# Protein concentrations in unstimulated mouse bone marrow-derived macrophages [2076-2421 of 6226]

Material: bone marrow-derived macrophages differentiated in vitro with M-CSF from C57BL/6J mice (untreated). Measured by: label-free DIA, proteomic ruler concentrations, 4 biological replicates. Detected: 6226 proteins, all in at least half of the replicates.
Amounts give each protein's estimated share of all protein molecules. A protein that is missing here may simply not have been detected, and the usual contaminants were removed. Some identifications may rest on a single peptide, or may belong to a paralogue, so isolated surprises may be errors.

| Rank | Gene | Abundance (ppm) |
| --- | --- | --- |
| 2076 | Ntpcr | 25 |
| 2077 | Lsm12 | 25 |
| 2078 | Idua | 25 |
| 2079 | Ppp3r1 | 25 |
| 2080 | Znf706 | 25 |
| 2081 | Ca13 | 25 |
| 2082 | Galm | 25 |
| 2083 | Skic8 | 25 |
| 2084 | Icam1 | 25 |
| 2085 | Mcm2 | 25 |
| 2086 | Trnt1 | 25 |
| 2087 | Atg5 | 25 |
| 2088 | Pex11b | 25 |
| 2089 | Nploc4 | 25 |
| 2090 | Vps18 | 25 |
| 2091 | Agps | 25 |
| 2092 | Thrap3 | 25 |
| 2093 | Aldh16a1 | 25 |
| 2094 | Usp9x | 25 |
| 2095 | Ubap2l | 25 |
| 2096 | Map7d1 | 25 |
| 2097 | Rilpl2 | 25 |
| 2098 | Aldh1b1 | 25 |
| 2099 | Ptpra | 25 |
| 2100 | Tns3 | 25 |
| 2101 | Aup1 | 25 |
| 2102 | Ubr4 | 25 |
| 2103 | Cryz | 25 |
| 2104 | Endod1 | 25 |
| 2105 | Apoo | 25 |
| 2106 | Lzic | 25 |
| 2107 | Babam1 | 25 |
| 2108 | Sms | 25 |
| 2109 | Cd200r1 | 25 |
| 2110 | Sap18 | 25 |
| 2111 | Carhsp1 | 25 |
| 2112 | Wdr5 | 25 |
| 2113 | Xrn2 | 25 |
| 2114 | Mcl1 | 25 |
| 2115 | Npm3 | 25 |
| 2116 | Snx4 | 24 |
| 2117 | Csnk2a2 | 24 |
| 2118 | Cyp20a1 | 24 |
| 2119 | Msr1 | 24 |
| 2120 | Ddx46 | 24 |
| 2121 | Vps45 | 24 |
| 2122 | Osbp | 24 |
| 2123 | Srp19 | 24 |
| 2124 | Plekha2 | 24 |
| 2125 | Ndufv2 | 24 |
| 2126 | Tm9sf2 | 24 |
| 2127 | Pnpt1 | 24 |
| 2128 | Rab12 | 24 |
| 2129 | Derl1 | 24 |
| 2130 | Pnkp | 24 |
| 2131 | Fxr1 | 24 |
| 2132 | Clptm1 | 24 |
| 2133 | Gemin5 | 24 |
| 2134 | Rbm47 | 24 |
| 2135 | Washc1 | 24 |
| 2136 | Nt5dc2 | 24 |
| 2137 | Galnt7 | 24 |
| 2138 | Prpf31 | 24 |
| 2139 | Ifit1bl1 | 24 |
| 2140 | Tuba1c | 24 |
| 2141 | Bag5 | 24 |
| 2142 | Ppa2 | 24 |
| 2143 | Exoc2 | 24 |
| 2144 | Glmp | 24 |
| 2145 | Wbp2 | 24 |
| 2146 | Cops8 | 24 |
| 2147 | Cr1l | 24 |
| 2148 | Hibch | 24 |
| 2149 | Usp39 | 24 |
| 2150 | Arhgap30 | 24 |
| 2151 | Tra2a | 24 |
| 2152 | Dennd4c | 24 |
| 2153 | Tbc1d17 | 23 |
| 2154 | Akr1e2 | 23 |
| 2155 | Ppil1 | 23 |
| 2156 | Scfd1 | 23 |
| 2157 | Creld2 | 23 |
| 2158 | Rprd1b | 23 |
| 2159 | Ifi207 | 23 |
| 2160 | Nif3l1 | 23 |
| 2161 | Faim | 23 |
| 2162 | Epb41 | 23 |
| 2163 | Rftn1 | 23 |
| 2164 | Tmem258 | 23 |
| 2165 | Lilrb4a | 23 |
| 2166 | Ilf3 | 23 |
| 2167 | Fuca1 | 23 |
| 2168 | Armc10 | 23 |
| 2169 | Ogfr | 23 |
| 2170 | Gbp9 | 23 |
| 2171 | Prpf3 | 23 |
| 2172 | Fam136a | 23 |
| 2173 | Atxn10 | 23 |
| 2174 | Fcgr3 | 23 |
| 2175 | Cald1 | 23 |
| 2176 | Fcgrt | 23 |
| 2177 | Stk38 | 23 |
| 2178 | Fubp3 | 23 |
| 2179 | Pfkfb3 | 23 |
| 2180 | Psmg1 | 23 |
| 2181 | Exoc5 | 23 |
| 2182 | Acsl5 | 23 |
| 2183 | Ppm1g | 23 |
| 2184 | Czib | 23 |
| 2185 | Cln8 | 23 |
| 2186 | Etfdh | 23 |
| 2187 | Gstk1 | 22 |
| 2188 | Pccb | 22 |
| 2189 | Tgtp2/Tgtp1 | 22 |
| 2190 | Cfl2 | 22 |
| 2191 | Prkab1 | 22 |
| 2192 | Ufsp2 | 22 |
| 2193 | Rsl1d1 | 22 |
| 2194 | Dr1 | 22 |
| 2195 | Fblim1 | 22 |
| 2196 | Polr3f | 22 |
| 2197 | Mapre2 | 22 |
| 2198 | Tmem11 | 22 |
| 2199 | Sash1 | 22 |
| 2200 | Nsdhl | 22 |
| 2201 | Mmp12 | 22 |
| 2202 | Lum | 22 |
| 2203 | Gmds | 22 |
| 2204 | Pip4p1 | 22 |
| 2205 | Stard5 | 22 |
| 2206 | Scamp1 | 22 |
| 2207 | Nucks1 | 22 |
| 2208 | Mcrip1 | 22 |
| 2209 | Nubp2 | 22 |
| 2210 | Szrd1 | 22 |
| 2211 | Ptpmt1 | 22 |
| 2212 | Krtcap2 | 22 |
| 2213 | Tbc1d15 | 22 |
| 2214 | Dck | 22 |
| 2215 | Iars2 | 22 |
| 2216 | Aldh6a1 | 22 |
| 2217 | Ube2v2 | 22 |
| 2218 | Cpt2 | 22 |
| 2219 | Cdc5l | 22 |
| 2220 | Selenof | 22 |
| 2221 | Mcm4 | 22 |
| 2222 | Slirp | 22 |
| 2223 | Tlr7 | 21 |
| 2224 | Tcof1 | 21 |
| 2225 | Ncln | 21 |
| 2226 | Pfdn4 | 21 |
| 2227 | Ikbkb | 21 |
| 2228 | Sart3 | 21 |
| 2229 | Crlf3 | 21 |
| 2230 | Bcl2l1 | 21 |
| 2231 | Ppp2r5c | 21 |
| 2232 | Cmc1 | 21 |
| 2233 | Cdk2 | 21 |
| 2234 | Mospd2 | 21 |
| 2235 | Ndufa1 | 21 |
| 2236 | Exosc4 | 21 |
| 2237 | Gk | 21 |
| 2238 | Vps52 | 21 |
| 2239 | Appl1 | 21 |
| 2240 | Cmtm7 | 21 |
| 2241 | Mrpl43 | 21 |
| 2242 | Ric8a | 21 |
| 2243 | 9530053A07Rik | 21 |
| 2244 | Lztfl1 | 21 |
| 2245 | Plod3 | 21 |
| 2246 | Dnajc11 | 21 |
| 2247 | Hspa14 | 21 |
| 2248 | Pitpnc1 | 21 |
| 2249 | Snf8 | 21 |
| 2250 | Clip1 | 21 |
| 2251 | Parp14 | 21 |
| 2252 | Magt1 | 21 |
| 2253 | Thyn1 | 21 |
| 2254 | Hypk | 21 |
| 2255 | Dbt | 21 |
| 2256 | Mrpl41 | 21 |
| 2257 | Usp25 | 21 |
| 2258 | Ube2e1 | 21 |
| 2259 | Tlr2 | 21 |
| 2260 | Xpo5 | 20 |
| 2261 | Ly9 | 20 |
| 2262 | Tor4a | 20 |
| 2263 | Gabarapl2 | 20 |
| 2264 | Mtx2 | 20 |
| 2265 | Tsfm | 20 |
| 2266 | Chtop | 20 |
| 2267 | Tgfbi | 20 |
| 2268 | Emc2 | 20 |
| 2269 | Stard3nl | 20 |
| 2270 | Stat5a | 20 |
| 2271 | Smc1a | 20 |
| 2272 | Ccs | 20 |
| 2273 | Serpinc1 | 20 |
| 2274 | Cd72 | 20 |
| 2275 | Ptpn23 | 20 |
| 2276 | Map1lc3b | 20 |
| 2277 | Lgals8 | 20 |
| 2278 | Atxn2l | 20 |
| 2279 | Lpp | 20 |
| 2280 | Aldh18a1 | 20 |
| 2281 | Gapvd1 | 20 |
| 2282 | Ppp1r21 | 20 |
| 2283 | Lrch4 | 20 |
| 2284 | Rel | 20 |
| 2285 | Aoah | 20 |
| 2286 | Nln | 20 |
| 2287 | Fnta | 20 |
| 2288 | Stub1 | 20 |
| 2289 | Tbcc | 20 |
| 2290 | Casp6 | 20 |
| 2291 | Mbd2 | 20 |
| 2292 | Ptcd2 | 20 |
| 2293 | Ptpn7 | 20 |
| 2294 | Mrpl13 | 20 |
| 2295 | Fcho2 | 20 |
| 2296 | Slc31a1 | 20 |
| 2297 | Snx17 | 20 |
| 2298 | Snw1 | 20 |
| 2299 | Mlkl | 20 |
| 2300 | Plod1 | 20 |
| 2301 | Cad | 20 |
| 2302 | Rap2a | 20 |
| 2303 | Atp13a1 | 20 |
| 2304 | Cul2 | 20 |
| 2305 | Prmt5 | 19 |
| 2306 | Exoc1 | 19 |
| 2307 | Tprkb | 19 |
| 2308 | Ythdf2 | 19 |
| 2309 | Itgav | 19 |
| 2310 | Parp3 | 19 |
| 2311 | Rnmt | 19 |
| 2312 | Hacd3 | 19 |
| 2313 | Nfkb1 | 19 |
| 2314 | Samd9l | 19 |
| 2315 | Znf207 | 19 |
| 2316 | Ddx23 | 19 |
| 2317 | Mtx1 | 19 |
| 2318 | Rassf4 | 19 |
| 2319 | Alad | 19 |
| 2320 | Mob2 | 19 |
| 2321 | Coasy | 19 |
| 2322 | Hgs | 19 |
| 2323 | Cryzl1 | 19 |
| 2324 | Gtf2b | 19 |
| 2325 | Exoc3 | 19 |
| 2326 | Gng12 | 19 |
| 2327 | Gnpda2 | 19 |
| 2328 | U2surp | 19 |
| 2329 | Zfr | 19 |
| 2330 | Adpgk | 19 |
| 2331 | Ranbp9 | 19 |
| 2332 | Pts | 19 |
| 2333 | Ppp2r5d | 19 |
| 2334 | Rpp30 | 19 |
| 2335 | Fgg | 19 |
| 2336 | Ndufb11 | 19 |
| 2337 | Csnk1a1 | 19 |
| 2338 | Cmtm6 | 19 |
| 2339 | Lpcat3 | 19 |
| 2340 | Sec24d | 19 |
| 2341 | Vps41 | 19 |
| 2342 | Hagh | 19 |
| 2343 | Il1rn | 19 |
| 2344 | Metap1 | 19 |
| 2345 | Nudt16 | 19 |
| 2346 | Clybl | 19 |
| 2347 | Trim47 | 19 |
| 2348 | Exoc7 | 19 |
| 2349 | Usp15 | 19 |
| 2350 | Ccdc124 | 19 |
| 2351 | Dctn5 | 18 |
| 2352 | Prpf6 | 18 |
| 2353 | Cln5 | 18 |
| 2354 | Trem2 | 18 |
| 2355 | Mettl7a1 | 18 |
| 2356 | Ppme1 | 18 |
| 2357 | Slc35f6 | 18 |
| 2358 | Ube2h | 18 |
| 2359 | Ddx42 | 18 |
| 2360 | Ak1 | 18 |
| 2361 | Sec63 | 18 |
| 2362 | Gak | 18 |
| 2363 | Ecpas | 18 |
| 2364 | Hmgn1 | 18 |
| 2365 | Nmes1 | 18 |
| 2366 | Gcsh | 18 |
| 2367 | Vkorc1l1 | 18 |
| 2368 | Ech1 | 18 |
| 2369 | Ldah | 18 |
| 2370 | Ada | 18 |
| 2371 | H3c1 | 18 |
| 2372 | Trim21 | 18 |
| 2373 | Commd4 | 18 |
| 2374 | Nae1 | 18 |
| 2375 | Slc27a1 | 18 |
| 2376 | Ccdc47 | 18 |
| 2377 | 1700074P13Rik | 18 |
| 2378 | Hcfc1 | 18 |
| 2379 | Sec23ip | 18 |
| 2380 | Pacc1 | 18 |
| 2381 | Dkc1 | 18 |
| 2382 | Fkbp8 | 18 |
| 2383 | Ccar2 | 18 |
| 2384 | Acap2 | 18 |
| 2385 | Afg3l2 | 18 |
| 2386 | Rbks | 18 |
| 2387 | Sec11c | 18 |
| 2388 | Fyn | 18 |
| 2389 | Tma7 | 18 |
| 2390 | Actr1b | 18 |
| 2391 | Bloc1s4 | 18 |
| 2392 | Mcee | 18 |
| 2393 | Pip5k1c | 18 |
| 2394 | Chmp6 | 18 |
| 2395 | Prps2 | 18 |
| 2396 | Rabif | 18 |
| 2397 | Pgam5 | 18 |
| 2398 | Tbc1d5 | 18 |
| 2399 | Exoc8 | 18 |
| 2400 | Itga6 | 18 |
| 2401 | Nfya | 18 |
| 2402 | Phf11 | 18 |
| 2403 | Rad23a | 18 |
| 2404 | Ppm1h | 18 |
| 2405 | Smndc1 | 18 |
| 2406 | Fgd2 | 18 |
| 2407 | Gcn1 | 18 |
| 2408 | Ndrg1 | 18 |
| 2409 | Ptpn11 | 17 |
| 2410 | Smc3 | 17 |
| 2411 | Apaf1 | 17 |
| 2412 | Edc4 | 17 |
| 2413 | Inpp1 | 17 |
| 2414 | Agtrap | 17 |
| 2415 | Strn | 17 |
| 2416 | Adam8 | 17 |
| 2417 | Cmtr1 | 17 |
| 2418 | Card19 | 17 |
| 2419 | Mtrex | 17 |
| 2420 | P2rx7 | 17 |
| 2421 | Rfk | 17 |